Equus caballus PAM, Peptidylglycine alpha-amidating monooxygenase

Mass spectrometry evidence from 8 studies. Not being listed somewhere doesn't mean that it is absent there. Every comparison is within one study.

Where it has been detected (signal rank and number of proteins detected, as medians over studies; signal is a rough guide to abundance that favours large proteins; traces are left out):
- seminal plasma: rank 61 of 550 (1 study)
- synovial fluid: rank 220 of 670 (1 study)
- right ventricle: rank 1200 of 4600 (1 study)
- right atrium: rank 1200 of 3900 (2 studies, 600 to 1800)
- left atrium: rank 1400 of 3100 (3 studies, 610 to 1600)
- left ventricle: rank 1900 of 4500 (1 study)
- common digital extensor tendon: rank 1800 of 3800 (1 study)
- superficial digital flexor tendon: rank 2200 of 4600 (1 study)
- articular cartilage: rank 2000 of 3000 (1 study)
- deep digital flexor tendon: rank 2600 of 3900 (1 study)

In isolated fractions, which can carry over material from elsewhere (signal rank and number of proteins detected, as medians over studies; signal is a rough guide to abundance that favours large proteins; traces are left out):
- blood plasma, depleted of abundant proteins: rank 180 of 930 (1 study)

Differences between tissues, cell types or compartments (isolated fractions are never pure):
- Equus caballus; deep digital flexor tendon vs common digital extensor tendon: 1.6× lower (n=19)